# Mus musculus Gpc3, Glypican-3

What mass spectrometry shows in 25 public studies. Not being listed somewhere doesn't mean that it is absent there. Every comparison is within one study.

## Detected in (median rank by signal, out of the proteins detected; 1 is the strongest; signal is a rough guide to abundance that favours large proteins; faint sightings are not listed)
- anterior presomitic mesoderm — no. 1600 of 7500 (1 study)
- urine — no. 840 of 2000 (1 study)
- posterior presomitic mesoderm — no. 1700 of 7400 (1 study)
- somites — no. 1800 of 7500 (1 study)
- embryo — no. 2000 of 5700 (1 study)
- pancreatic epithelial cells — no. 2100 of 5400 (1 study)
- cardiac outflow tract — no. 2300 of 6200 (1 study)
- nucleus pulposus — no. 2100 of 4300 (1 study)
- head — no. 2600 of 5800 (1 study)
- lung — no. 3900 of 9100 (2 studies, 3800 to 3900)
- Hoxb8 progenitor cells — no. 2900 of 4800 (1 study)
- hypothalamus — no. 3500 of 6600 (2 studies, 3000 to 4100)
- cultured microglia — no. 3900 of 7000 (1 study)
- kidney — no. 4300 of 7500 (2 studies, 4200 to 4400)
- embryo head — no. 4400 of 7400 (1 study)
- sciatic nerve — no. 4400 of 7000 (3 studies, 4000 to 4800)
- hippocampal neurons — no. 5100 of 8000 (1 study)
- primary neurons — no. 5600 of 9200 (1 study)
- hepatoma cells — no. 5900 of 8600 (1 study)

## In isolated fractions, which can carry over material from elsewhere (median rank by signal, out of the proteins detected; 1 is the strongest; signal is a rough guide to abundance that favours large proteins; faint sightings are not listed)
- pancreas, soluble fraction — no. 950 of 4000 (1 study)

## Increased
- day 15 vs day 13, in amniotic fluid of mouse fetuses: 2.2-fold (n=3)
- 120 h vs 0 h, in mouse embryonic stem cell-derived gastruloids: quantified only in 120 h (n=3)
- 96 h vs 0 h, in mouse embryonic stem cell-derived gastruloids: quantified only in 96 h (n=3)
- Suox knockout vs wild type, in liver of mice: 1.8-fold (n=5)

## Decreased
- day 17 vs day 15, in amniotic fluid of mouse fetuses: 9.2-fold (n=3)
- Compound 27 Elovl1 inhibitor (7 days) vs vehicle, in membrane fraction of bone marrow cells from INR leukemic mice co-cultured with bone marrow endothelial cells: 7.4-fold (n=3)
- XO vs XX wild type, in female 1.8 XX mouse embryonic stem cells: 2.4-fold (n=6)
- 4 weeks vs 1 week of age, in kidney of C57BL/6J mice: 2.5-fold (n=10)